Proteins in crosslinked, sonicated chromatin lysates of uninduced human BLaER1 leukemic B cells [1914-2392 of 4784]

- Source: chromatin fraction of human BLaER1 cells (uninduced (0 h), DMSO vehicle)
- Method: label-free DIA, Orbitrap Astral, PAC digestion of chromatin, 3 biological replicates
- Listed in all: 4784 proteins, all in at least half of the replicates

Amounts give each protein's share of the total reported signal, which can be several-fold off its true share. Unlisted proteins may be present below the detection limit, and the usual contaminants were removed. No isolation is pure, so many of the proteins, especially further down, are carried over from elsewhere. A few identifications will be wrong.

rank,symbol,share (ppm),found in
1914,PMM2,24,3/3
1915,ARL3,24,3/3
1916,ISYNA1,24,3/3
1917,LARP4B,24,3/3
1918,SNX12,24,3/3
1919,GPX7,24,3/3
1920,ACADSB,23,3/3
1921,INIP,23,3/3
1922,GABPA,23,3/3
1923,TSC22D4,23,3/3
1924,WAPL,23,3/3
1925,S100A11,23,3/3
1926,PFN2,23,3/3
1927,SH3BGRL,23,3/3
1928,TAPBP,23,3/3
1929,ARID2,23,3/3
1930,MPP1,23,3/3
1931,GEMIN4,23,3/3
1932,RABL6,23,3/3
1933,RRP12,23,3/3
1934,ADD3,23,3/3
1935,AMPD2,23,3/3
1936,TMX1,23,3/3
1937,NHERF1,23,3/3
1938,POR,23,3/3
1939,CHMP1B,23,3/3
1940,ATAD2,23,3/3
1941,MRPL50,23,3/3
1942,CMSS1,23,3/3
1943,S100A8,23,2/3
1944,VASP,23,3/3
1945,DPM1,23,3/3
1946,TTC4,22,3/3
1947,TOR1AIP1,22,3/3
1948,MYD88,22,3/3
1949,ROCK1,22,3/3
1950,UCHL3,22,3/3
1951,DHX29,22,3/3
1952,BRI3BP,22,3/3
1953,CTDSPL2,22,3/3
1954,NUP37,22,3/3
1955,FLOT1,22,3/3
1956,PDRG1,22,3/3
1957,TBCD,22,3/3
1958,ENAH,22,3/3
1959,CNOT3,22,3/3
1960,ZC3H4,22,3/3
1961,TMX3,22,3/3
1962,ABHD10,22,3/3
1963,PIN4,22,3/3
1964,RPP30,22,3/3
1965,RBM15,22,3/3
1966,GTF3C5,22,3/3
1967,PLS1,22,3/3
1968,CASP3,22,3/3
1969,NUCB2,22,3/3
1970,BMS1,22,3/3
1971,LPCAT1,22,3/3
1972,MED8,22,3/3
1973,PIK3AP1,22,3/3
1974,ARL1,22,3/3
1975,CPSF2,22,3/3
1976,NUP35,22,3/3
1977,HELLS,22,3/3
1978,UBAP2,22,3/3
1979,NUDCD2,22,3/3
1980,ATXN2,22,3/3
1981,LAMP2,22,3/3
1982,TST,22,3/3
1983,STT3B,22,3/3
1984,MRPS35,22,3/3
1985,CEP170,22,3/3
1986,EEA1,22,3/3
1987,PUS1,22,3/3
1988,POLD2,22,3/3
1989,SHMT1,21,3/3
1990,AP1M1,21,3/3
1991,NUBP1,21,3/3
1992,NIP7,21,3/3
1993,SMARCA2,21,3/3
1994,CLTB,21,3/3
1995,ZNF326,21,3/3
1996,PCID2,21,3/3
1997,TEX10,21,3/3
1998,ADISSP,21,3/3
1999,RAP1B,21,3/3
2000,DENR,21,3/3
2001,NDUFC2,21,3/3
2002,GIGYF2,21,3/3
2003,ARHGEF1,21,3/3
2004,POLR2C,21,3/3
2005,RAB21,21,3/3
2006,RAP1GAP2,21,3/3
2007,NTPCR,21,3/3
2008,VAMP7,21,3/3
2009,CNP,21,3/3
2010,EMC7,21,3/3
2011,TM9SF2,21,3/3
2012,DNAAF10,21,3/3
2013,TBRG4,21,3/3
2014,NAA25,21,3/3
2015,NUP85,21,3/3
2016,MRPL22,21,3/3
2017,BNIP1,21,3/3
2018,C8orf33,21,3/3
2019,IMPDH1,21,3/3
2020,EXOSC2,21,3/3
2021,CRYZ,21,3/3
2022,AP2A1,21,3/3
2023,SUCLG2,21,3/3
2024,EPS15,21,3/3
2025,TERF2IP,21,3/3
2026,EXOSC7,21,3/3
2027,MNAT1,21,3/3
2028,CD19,21,3/3
2029,KIF22,21,3/3
2030,GPX1,21,3/3
2031,MRPL23,21,3/3
2032,RAD50,21,3/3
2033,SCAMP1,21,3/3
2034,BRK1,20,3/3
2035,INPP5D,20,3/3
2036,RBX1,20,3/3
2037,PRRC2A,20,3/3
2038,NANS,20,3/3
2039,GCDH,20,3/3
2040,UBXN7,20,3/3
2041,MRPL44,20,3/3
2042,MRPS6,20,3/3
2043,PM20D2,20,3/3
2044,ZHX2,20,3/3
2045,ABCF1,20,3/3
2046,SLC4A1AP,20,3/3
2047,GYS1,20,3/3
2048,ZW10,20,3/3
2049,UTP20,20,3/3
2050,OSBP,20,3/3
2051,STAT5B,20,3/3
2052,SEC16A,20,3/3
2053,CSTF3,20,3/3
2054,RDX,20,3/3
2055,IRF4,20,3/3
2056,RPUSD2,20,3/3
2057,KHDRBS3,20,3/3
2058,GDI1,20,3/3
2059,PIGT,20,3/3
2060,EFL1,20,3/3
2061,PYCR3,20,3/3
2062,ARFIP1,20,3/3
2063,BCR,20,3/3
2064,GSS,20,3/3
2065,SH3GL1,20,3/3
2066,LRRC41,20,3/3
2067,HECTD1,20,3/3
2068,BAX,20,3/3
2069,MRPL41,20,3/3
2070,SLX9,20,3/3
2071,CDK2,20,3/3
2072,ARHGAP17,20,3/3
2073,PIK3CD,20,3/3
2074,MEAF6,20,3/3
2075,MAD1L1,20,3/3
2076,LSG1,20,3/3
2077,MDC1,20,3/3
2078,MRPS5,20,3/3
2079,SPIN1,20,3/3
2080,DDX54,20,3/3
2081,SH3GLB2,20,3/3
2082,HGH1,20,3/3
2083,NRM,20,3/3
2084,CDC42,20,3/3
2085,AKR7A2,20,3/3
2086,DNAJC11,20,3/3
2087,HIRIP3,20,3/3
2088,RBM22,20,3/3
2089,MAP1A,20,3/3
2090,TM9SF4,20,3/3
2091,USF2,19,3/3
2092,MOGS,19,3/3
2093,HINT2,19,3/3
2094,PPIL1,19,3/3
2095,DIS3,19,3/3
2096,PPP2R5E,19,3/3
2097,CFDP1,19,3/3
2098,BRCC3,19,3/3
2099,TRAPPC5,19,3/3
2100,RPAP3,19,3/3
2101,MRPL20,19,3/3
2102,ROCK2,19,3/3
2103,WASF1,19,3/3
2104,DDX41,19,3/3
2105,SUZ12,19,3/3
2106,CHTOP,19,3/3
2107,PDCD4,19,3/3
2108,PXK,19,3/3
2109,MVD,19,3/3
2110,TACO1,19,3/3
2111,GALNT2,19,3/3
2112,ARID4B,19,3/3
2113,DNAJC10,19,3/3
2114,NCBP2,19,3/3
2115,SNX27,19,3/3
2116,MGMT,19,3/3
2117,NOL7,19,3/3
2118,AP1G2,19,3/3
2119,TMED7,19,3/3
2120,AKT1,19,3/3
2121,SLFN11,19,3/3
2122,MRPL49,19,3/3
2123,DCXR,19,3/3
2124,SCAMP3,19,3/3
2125,PRKAR2A,19,3/3
2126,DSTN,19,3/3
2127,RCN1,19,3/3
2128,SEPTIN1,19,3/3
2129,NPLOC4,19,3/3
2130,UBE2Q1,19,3/3
2131,NDUFAF3,19,3/3
2132,LARS2,19,3/3
2133,DDAH2,19,3/3
2134,POLA1,19,3/3
2135,TMX4,19,3/3
2136,KIF16B,19,2/3
2137,AKT2,19,3/3
2138,LZIC,19,3/3
2139,TLK2,19,3/3
2140,AARSD1,19,3/3
2141,MSRA,19,3/3
2142,MRPL40,19,3/3
2143,FASTKD2,19,3/3
2144,MAP2K3,18,3/3
2145,PTDSS1,18,3/3
2146,FTL,18,3/3
2147,HIBCH,18,3/3
2148,VCPIP1,18,3/3
2149,NENF,18,3/3
2150,SPR,18,3/3
2151,POLA2,18,3/3
2152,GTF3C4,18,3/3
2153,TIPRL,18,3/3
2154,SEC62,18,3/3
2155,KDM5C,18,3/3
2156,STXBP3,18,3/3
2157,RBM38,18,3/3
2158,AURKB,18,3/3
2159,FMNL1,18,3/3
2160,PPP6R3,18,3/3
2161,MRPL14,18,3/3
2162,ARFGAP1,18,3/3
2163,TMEM43,18,3/3
2164,STAT6,18,3/3
2165,EMC8,18,3/3
2166,FAM162A,18,3/3
2167,CCNK,18,3/3
2168,LSM5,18,3/3
2169,PPIL3,18,3/3
2170,ZNF622,18,3/3
2171,ALDH4A1,18,3/3
2172,CHID1,18,3/3
2173,ISOC1,18,3/3
2174,PURB,18,3/3
2175,DFFA,18,3/3
2176,MRPL21,18,3/3
2177,UBE2E1,18,3/3
2178,FLI1,18,3/3
2179,MTPAP,18,3/3
2180,GFUS,18,3/3
2181,APPL1,18,3/3
2182,LSM14A,18,3/3
2183,NRF1,18,3/3
2184,POLR1G,18,3/3
2185,FMR1,18,3/3
2186,ZNF593,18,3/3
2187,ESYT2,18,3/3
2188,GTF2E2,18,3/3
2189,CNPY3,18,3/3
2190,CTSC,18,3/3
2191,DLG1,18,3/3
2192,SPTLC1,18,3/3
2193,PWP1,18,3/3
2194,COTL1,18,3/3
2195,DCAF13,18,3/3
2196,PDCD11,18,3/3
2197,ARHGAP1,18,3/3
2198,NDUFB9,18,3/3
2199,ADA,18,3/3
2200,ARL6IP5,18,3/3
2201,XRCC4,18,3/3
2202,MOV10,18,3/3
2203,MGST3,18,3/3
2204,FAM50A,18,3/3
2205,PURA,18,3/3
2206,ACBD3,18,3/3
2207,OGA,18,3/3
2208,THOC6,17,3/3
2209,PRRC1,17,3/3
2210,DGLUCY,17,3/3
2211,NRBP1,17,3/3
2212,MRPL16,17,3/3
2213,GPSM1,17,3/3
2214,NSUN6,17,3/3
2215,RFC1,17,3/3
2216,SMYD3,17,3/3
2217,SYPL1,17,3/3
2218,ISY1,17,3/3
2219,CTR9,17,3/3
2220,GSTK1,17,3/3
2221,NDUFB6,17,3/3
2222,SS18,17,3/3
2223,NDUFS7,17,3/3
2224,CLPP,17,3/3
2225,MAFG,17,3/3
2226,PAK1,17,3/3
2227,WIZ,17,3/3
2228,RPF2,17,3/3
2229,SCAMP2,17,3/3
2230,MRPL38,17,3/3
2231,NDUFA7,17,3/3
2232,EIPR1,17,3/3
2233,INTS5,17,3/3
2234,DDB2,17,3/3
2235,SWAP70,17,3/3
2236,PLCG1,17,3/3
2237,RPP25L,17,3/3
2238,UBL5,17,3/3
2239,HLA-DRB1,17,3/3
2240,PGM1,17,3/3
2241,SLTM,17,3/3
2242,SP1,17,3/3
2243,RAB34,17,3/3
2244,DNAJC2,17,3/3
2245,GTF2B,17,3/3
2246,HACD3,17,3/3
2247,CHAF1A,17,3/3
2248,SOD2,17,3/3
2249,TSG101,17,3/3
2250,DHRS4,17,3/3
2251,NMD3,17,3/3
2252,UBE2V2,17,3/3
2253,NDUFAF2,17,3/3
2254,MRPL9,17,3/3
2255,CHMP4A,17,3/3
2256,TACC3,17,3/3
2257,GOLIM4,17,3/3
2258,REPS1,17,3/3
2259,APMAP,17,3/3
2260,ELP1,16,3/3
2261,QTRT1,16,3/3
2262,PACS1,16,3/3
2263,PPIG,16,3/3
2264,LTV1,16,3/3
2265,LAMP1,16,3/3
2266,ALDH1B1,16,3/3
2267,TERF2,16,3/3
2268,SLC25A24,16,3/3
2269,OTUD6B,16,3/3
2270,PRIM2,16,3/3
2271,MRPS33,16,3/3
2272,ZYX,16,3/3
2273,CDCA5,16,3/3
2274,PTPRE,16,3/3
2275,TRMT112,16,3/3
2276,GADD45GIP1,16,3/3
2277,STX8,16,3/3
2278,S100A13,16,3/3
2279,PTP4A2,16,3/3
2280,PSPH,16,3/3
2281,AS3MT,16,3/3
2282,CDKN2AIPNL,16,3/3
2283,PDXDC1,16,3/3
2284,PDGFRB,16,3/3
2285,FASTKD5,16,3/3
2286,IPO9,16,3/3
2287,PPP1R14B,16,3/3
2288,TXNDC15,16,2/3
2289,HMGN5,16,3/3
2290,VPS53,16,3/3
2291,ACOX1,16,3/3
2292,SRPK2,16,3/3
2293,INTS7,16,3/3
2294,UPF2,16,3/3
2295,IWS1,16,3/3
2296,SH3KBP1,16,3/3
2297,IDH3G,16,3/3
2298,DHCR7,16,3/3
2299,CDC123,16,3/3
2300,NBN,16,3/3
2301,ID3,16,3/3
2302,SKIC3,16,3/3
2303,ARAF,16,3/3
2304,UNG,16,3/3
2305,HECTD3,16,3/3
2306,GATD3,16,3/3
2307,FAF2,16,3/3
2308,AARS2,16,3/3
2309,PTRH2,16,3/3
2310,FKBP15,16,3/3
2311,RHOT2,16,3/3
2312,RAB3GAP2,16,3/3
2313,STRN,16,3/3
2314,FOXK1,16,3/3
2315,TAF7,16,3/3
2316,PUM1,16,3/3
2317,EXOSC4,16,3/3
2318,TBL3,16,3/3
2319,DNAJC13,16,3/3
2320,UFD1,16,3/3
2321,DDX27,16,3/3
2322,FAM91A1,16,3/3
2323,HAUS8,16,3/3
2324,NCBP3,16,3/3
2325,PPIF,16,3/3
2326,SORBS1,16,3/3
2327,YTHDC1,16,3/3
2328,CWF19L1,16,3/3
2329,RANBP9,16,3/3
2330,USE1,16,3/3
2331,RBM42,15,3/3
2332,STX4,15,3/3
2333,EPHA3,15,3/3
2334,IKBKB,15,3/3
2335,NUDT16L1,15,3/3
2336,INF2,15,3/3
2337,ZMYND8,15,3/3
2338,GATC,15,3/3
2339,SCO1,15,3/3
2340,CD2BP2,15,3/3
2341,FTH1,15,3/3
2342,GNG5,15,3/3
2343,RRP1B,15,3/3
2344,LRRC14B,15,3/3
2345,WDR11,15,3/3
2346,IDH1,15,3/3
2347,EMC1,15,3/3
2348,ATP6V0D1,15,3/3
2349,THOC7,15,3/3
2350,MAVS,15,3/3
2351,FNBP4,15,3/3
2352,UBR7,15,3/3
2353,SCAF4,15,3/3
2354,GTF2F1,15,3/3
2355,ANKRD17,15,3/3
2356,PCYT1A,15,3/3
2357,CNOT2,15,3/3
2358,METAP1,15,3/3
2359,NDUFAF4,15,3/3
2360,MMS19,15,3/3
2361,RRS1,15,3/3
2362,SNX3,15,3/3
2363,SPC24,15,3/3
2364,STK3,15,3/3
2365,RAB3GAP1,15,3/3
2366,ZNF638,15,3/3
2367,AKAP1,15,3/3
2368,AAK1,15,3/3
2369,NOP53,15,3/3
2370,NUF2,15,3/3
2371,KPNA1,15,3/3
2372,ASAP1,15,3/3
2373,CDK4,15,3/3
2374,SDAD1,15,3/3
2375,SHOC2,15,3/3
2376,USP1,15,3/3
2377,EVL,15,3/3
2378,NIFK,15,3/3
2379,POLE2,15,3/3
2380,C12orf57,15,3/3
2381,NELFB,15,3/3
2382,PREP,15,3/3
2383,NUSAP1,15,3/3
2384,PITRM1,14,3/3
2385,CUL5,14,3/3
2386,PUM3,14,3/3
2387,PRKCD,14,3/3
2388,CHP1,14,3/3
2389,MRPL37,14,3/3
2390,DCTD,14,3/3
2391,SPINDOC,14,3/3
2392,HNRNPH2,14,3/3